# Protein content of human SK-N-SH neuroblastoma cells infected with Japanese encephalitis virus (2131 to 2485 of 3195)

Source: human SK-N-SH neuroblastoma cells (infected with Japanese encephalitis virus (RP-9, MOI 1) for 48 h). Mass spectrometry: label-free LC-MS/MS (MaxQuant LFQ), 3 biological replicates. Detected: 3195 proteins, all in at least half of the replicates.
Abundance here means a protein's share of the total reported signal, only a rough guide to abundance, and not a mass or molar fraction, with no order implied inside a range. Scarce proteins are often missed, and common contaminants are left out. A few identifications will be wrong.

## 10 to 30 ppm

| gene | organism |
| --- | --- |
| AAAS | Homo sapiens |
| AARS2 | Homo sapiens |
| ACBD5 | Homo sapiens |
| ACOT13 | Homo sapiens |
| ACOX3 | Homo sapiens |
| ACSL4 | Homo sapiens |
| ACTR1B | Homo sapiens |
| ADD3 | Homo sapiens |
| ADGRL2 | Homo sapiens |
| ADISSP | Homo sapiens |
| ADPGK | Homo sapiens |
| ADPRS | Homo sapiens |
| AGFG1 | Homo sapiens |
| AIDA | Homo sapiens |
| AKAP8 | Homo sapiens |
| AKT1S1 | Homo sapiens |
| AMPD2 | Homo sapiens |
| ANPEP | Homo sapiens |
| AP2S1 | Homo sapiens |
| AP3S1 | Homo sapiens |
| ARF5 | Homo sapiens |
| ARHGAP17 | Homo sapiens |
| ARL1 | Homo sapiens |
| ARPP19 | Homo sapiens |
| ARSA | Homo sapiens |
| ASH2L | Homo sapiens |
| ATG3 | Homo sapiens |
| ATP2B1 | Homo sapiens |
| ATP5MK | Homo sapiens |
| BABAM1 | Homo sapiens |
| BAG3 | Homo sapiens |
| BCL2L13 | Homo sapiens |
| BDH2 | Homo sapiens |
| BPHL | Homo sapiens |
| BRCC3 | Homo sapiens |
| BRD4 | Homo sapiens |
| BRK1 | Homo sapiens |
| CACNA2D2 | Homo sapiens |
| CAMK2G | Homo sapiens |
| CAPN5 | Homo sapiens |
| CBFB | Homo sapiens |
| CBR3 | Homo sapiens |
| CCDC51 | Homo sapiens |
| CCDC6 | Homo sapiens |
| CCN1 | Homo sapiens |
| CD2BP2 | Homo sapiens |
| CFDP1 | Homo sapiens |
| CHCHD4 | Homo sapiens |
| CHID1 | Homo sapiens |
| CHLSN | Homo sapiens |
| CHMP1A | Homo sapiens |
| CIAO1 | Homo sapiens |
| CISD1 | Homo sapiens |
| CISD2 | Homo sapiens |
| CLASP2 | Homo sapiens |
| CMBL | Homo sapiens |
| CNOT1 | Homo sapiens |
| CNTN1 | Homo sapiens |
| COA4 | Homo sapiens |
| COA7 | Homo sapiens |
| COASY | Homo sapiens |
| COL6A1 | Homo sapiens |
| COMMD3 | Homo sapiens |
| COPS7A | Homo sapiens |
| COPS7B | Homo sapiens |
| COQ9 | Homo sapiens |
| COX17 | Homo sapiens |
| CPPED1 | Homo sapiens |
| CRAT | Homo sapiens |
| CRELD2 | Homo sapiens |
| CSNK2A2 | Homo sapiens |
| CSTF3 | Homo sapiens |
| CTCF | Homo sapiens |
| CTSC | Homo sapiens |
| CYB5R1 | Homo sapiens |
| DAP | Homo sapiens |
| DAXX | Homo sapiens |
| DBT | Homo sapiens |
| DCAF13 | Homo sapiens |
| DCTN4 | Homo sapiens |
| DDRGK1 | Homo sapiens |
| DDX47 | Homo sapiens |
| DHRS7 | Homo sapiens |
| DIAPH1 | Homo sapiens |
| DLG1 | Homo sapiens |
| DNAJA3 | Homo sapiens |
| DNAJB6 | Homo sapiens |
| DNAJC11 | Homo sapiens |
| DNAJC9 | Homo sapiens |
| DNMBP | Homo sapiens |
| DOCK11 | Homo sapiens |
| DPP9 | Homo sapiens |
| DRAP1 | Homo sapiens |
| DRG1 | Homo sapiens |
| EBP | Homo sapiens |
| ECPAS | Homo sapiens |
| EDEM3 | Homo sapiens |
| EIF2B2 | Homo sapiens |
| EIF2B5 | Homo sapiens |
| EIF4E2 | Homo sapiens |
| ELAVL3 | Homo sapiens |
| ELP1 | Homo sapiens |
| ELP2 | Homo sapiens |
| ENDOG | Homo sapiens |
| EPS15L1 | Homo sapiens |
| ERAP1 | Homo sapiens |
| EXOSC1 | Homo sapiens |
| EXOSC5 | Homo sapiens |
| EXOSC7 | Homo sapiens |
| FADS2 | Homo sapiens |
| FAF1 | Homo sapiens |
| FAM114A2 | Homo sapiens |
| FAM136A | Homo sapiens |
| FAM162A | Homo sapiens |
| FAM50A | Homo sapiens |
| FBLIM1 | Homo sapiens |
| FKBP14 | Homo sapiens |
| FKBP15 | Homo sapiens |
| FLAD1 | Homo sapiens |
| FLYWCH2 | Homo sapiens |
| GALK1 | Homo sapiens |
| GAMT | Homo sapiens |
| GIGYF2 | Homo sapiens |
| GMPPB | Homo sapiens |
| GNB4 | Homo sapiens |
| GOLGA2 | Homo sapiens |
| GOSR1 | Homo sapiens |
| GPATCH4 | Homo sapiens |
| GPRIN1 | Homo sapiens |
| GPX8 | Homo sapiens |
| GSTM2 | Homo sapiens |
| GTF3C2 | Homo sapiens |
| HDGFL3 | Homo sapiens |
| HDHD2 | Homo sapiens |
| HEATR1 | Homo sapiens |
| HERC4 | Homo sapiens |
| HMBS | Homo sapiens |
| HMGN4 | Homo sapiens |
| HSPA13 | Homo sapiens |
| HSPA14 | Homo sapiens |
| IAH1 | Homo sapiens |
| IGBP1 | Homo sapiens |
| INF2 | Homo sapiens |
| INIP | Homo sapiens |
| IRF2BP1 | Homo sapiens |
| ISY1 | Homo sapiens |
| ISYNA1 | Homo sapiens |
| IWS1 | Homo sapiens |
| KIF3B | Homo sapiens |
| KLC2 | Homo sapiens |
| KRR1 | Homo sapiens |
| LAMP2 | Homo sapiens |
| LANCL2 | Homo sapiens |
| LAS1L | Homo sapiens |
| LDLR | Homo sapiens |
| LEO1 | Homo sapiens |
| LNPK | Homo sapiens |
| LPCAT2 | Homo sapiens |
| LSM1 | Homo sapiens |
| LSM14A | Homo sapiens |
| LYAR | Homo sapiens |
| LYRM7 | Homo sapiens |
| LZIC | Homo sapiens |
| MAP2 | Homo sapiens |
| MAP2K6 | Homo sapiens |
| MCCC1 | Homo sapiens |
| MEMO1 | Homo sapiens |
| METTL3 | Homo sapiens |
| MIA3 | Homo sapiens |
| MME | Homo sapiens |
| MMGT1 | Homo sapiens |
| MMS19 | Homo sapiens |
| MMTAG2 | Homo sapiens |
| MOV10 | Homo sapiens |
| MRPL10 | Homo sapiens |
| MRPL40 | Homo sapiens |
| MRPS10 | Homo sapiens |
| MRPS11 | Homo sapiens |
| MRPS15 | Homo sapiens |
| MRPS28 | Homo sapiens |
| MRPS7 | Homo sapiens |
| MT-ATP8 | Homo sapiens |
| MTCH1 | Homo sapiens |
| MXRA7 | Homo sapiens |
| NDUFA4 | Homo sapiens |
| NDUFA6 | Homo sapiens |
| NDUFAF2 | Homo sapiens |
| NDUFB1 | Homo sapiens |
| NDUFV3 | Homo sapiens |
| NEU1 | Homo sapiens |
| NFKB1 | Homo sapiens |
| NHERF2 | Homo sapiens |
| NOB1 | Homo sapiens |
| NOC3L | Homo sapiens |
| NOC4L | Homo sapiens |
| NOL10 | Homo sapiens |
| NOL7 | Homo sapiens |
| NOL9 | Homo sapiens |
| NOSIP | Homo sapiens |
| NPY | Homo sapiens |
| NRP1 | Homo sapiens |
| NT5C1A | Homo sapiens |
| NT5DC2 | Homo sapiens |
| NTPCR | Homo sapiens |
| NUBP2 | Homo sapiens |
| NUDCD2 | Homo sapiens |
| NUDT19 | Homo sapiens |
| NUP210 | Homo sapiens |
| OCC1 | Homo sapiens |
| OGT | Homo sapiens |
| OSBP | Homo sapiens |
| OSBPL8 | Homo sapiens |
| P09732 | St. louis encephalitis virus |
| PACSIN2 | Homo sapiens |
| PARD6G | Homo sapiens |
| PBDC1 | Homo sapiens |
| PBK | Homo sapiens |
| PBRM1 | Homo sapiens |
| PCDH10 | Homo sapiens |
| PDCD4 | Homo sapiens |
| PDCL3 | Homo sapiens |
| PEX11B | Homo sapiens |
| PGP | Homo sapiens |
| PHAX | Homo sapiens |
| PHOX2A | Homo sapiens |
| PI4K2A | Homo sapiens |
| PIGS | Homo sapiens |
| PIN4 | Homo sapiens |
| PITPNA | Homo sapiens |
| PLCG1 | Homo sapiens |
| PLPBP | Homo sapiens |
| PNPLA6 | Homo sapiens |
| POGLUT1 | Homo sapiens |
| POGZ | Homo sapiens |
| POLR2I | Homo sapiens |
| POLR2L | Homo sapiens |
| PPHLN1 | Homo sapiens |
| PPIL3 | Homo sapiens |
| PPM1E | Homo sapiens |
| PPP2R5D | Homo sapiens |
| PPP2R5E | Homo sapiens |
| PPP4C | Homo sapiens |
| PPP6R1 | Homo sapiens |
| PPP6R3 | Homo sapiens |
| PRKCI | Homo sapiens |
| PRPSAP2 | Homo sapiens |
| PSMB8 | Homo sapiens |
| PSMF1 | Homo sapiens |
| PSMG1 | Homo sapiens |
| PTPN23 | Homo sapiens |
| PURA | Homo sapiens |
| PWP1 | Homo sapiens |
| QNG1 | Homo sapiens |
| QPRT | Homo sapiens |
| RAB13 | Homo sapiens |
| RAB35 | Homo sapiens |
| RABL3 | Homo sapiens |
| RBM15 | Homo sapiens |
| RBM17 | Homo sapiens |
| RBM22 | Homo sapiens |
| RBMXL1 | Homo sapiens |
| RER1 | Homo sapiens |
| RFC3 | Homo sapiens |
| RING1 | Homo sapiens |
| RNASEH2A | Homo sapiens |
| RNF40 | Homo sapiens |
| RPE | Homo sapiens |
| RPP30 | Homo sapiens |
| RPRD1A | Homo sapiens |
| RPS27L | Homo sapiens |
| RRM2 | Homo sapiens |
| RTL1 | Homo sapiens |
| RUFY3 | Homo sapiens |
| SARS2 | Homo sapiens |
| SCAF4 | Homo sapiens |
| SCG2 | Homo sapiens |
| SDHC | Homo sapiens |
| SEC24B | Homo sapiens |
| SEC62 | Homo sapiens |
| SEL1L | Homo sapiens |
| SH3GLB1 | Homo sapiens |
| SH3KBP1 | Homo sapiens |
| SIN3A | Homo sapiens |
| SKIC2 | Homo sapiens |
| SLC16A1 | Homo sapiens |
| SLC16A3 | Homo sapiens |
| SLC2A1 | Homo sapiens |
| SLC39A14 | Homo sapiens |
| SLC4A1AP | Homo sapiens |
| SMARCD2 | Homo sapiens |
| SMN1 | Homo sapiens |
| SP100 | Homo sapiens |
| SPR | Homo sapiens |
| SPRYD4 | Homo sapiens |
| SPTBN2 | Homo sapiens |
| SREK1 | Homo sapiens |
| SRP19 | Homo sapiens |
| STAM | Homo sapiens |
| STAMBP | Homo sapiens |
| STING1 | Homo sapiens |
| STRBP | Homo sapiens |
| STRN4 | Homo sapiens |
| STX4 | Homo sapiens |
| STXBP3 | Homo sapiens |
| SURF4 | Homo sapiens |
| SURF6 | Homo sapiens |
| SYNJ2BP | Homo sapiens |
| SYPL1 | Homo sapiens |
| TAPBP | Homo sapiens |
| TARS2 | Homo sapiens |
| TBC1D5 | Homo sapiens |
| TBCEL | Homo sapiens |
| TGFB1I1 | Homo sapiens |
| THOC7 | Homo sapiens |
| THUMPD1 | Homo sapiens |
| TM9SF4 | Homo sapiens |
| TMED4 | Homo sapiens |
| TMEM165 | Homo sapiens |
| TMEM263 | Homo sapiens |
| TMEM30A | Homo sapiens |
| TMT1A | Homo sapiens |
| TMX4 | Homo sapiens |
| TNS1 | Homo sapiens |
| TNS3 | Homo sapiens |
| TOLLIP | Homo sapiens |
| TOMM6 | Homo sapiens |
| TRIR | Homo sapiens |
| TSG101 | Homo sapiens |
| TSPO | Homo sapiens |
| TSPYL5 | Homo sapiens |
| TSSC4 | Homo sapiens |
| TST | Homo sapiens |
| TTC9C | Homo sapiens |
| TXNRD2 | Homo sapiens |
| U2SURP | Homo sapiens |
| UBE2G2 | Homo sapiens |
| UBE2Q1 | Homo sapiens |
| UBR7 | Homo sapiens |
| UBXN7 | Homo sapiens |
| UNC45A | Homo sapiens |
| USP39 | Homo sapiens |
| UTP15 | Homo sapiens |
| UTP4 | Homo sapiens |
| VAMP7 | Homo sapiens |
| VPS25 | Homo sapiens |
| VPS4A | Homo sapiens |
| WASHC2A/WASHC2C | Homo sapiens |
| XAB2 | Homo sapiens |
| XPOT | Homo sapiens |
| YTHDC1 | Homo sapiens |
| ZC3H15 | Homo sapiens |
| ZC3HC1 | Homo sapiens |
| ZCCHC8 | Homo sapiens |
| ZNF428 | Homo sapiens |
| ZW10 | Homo sapiens |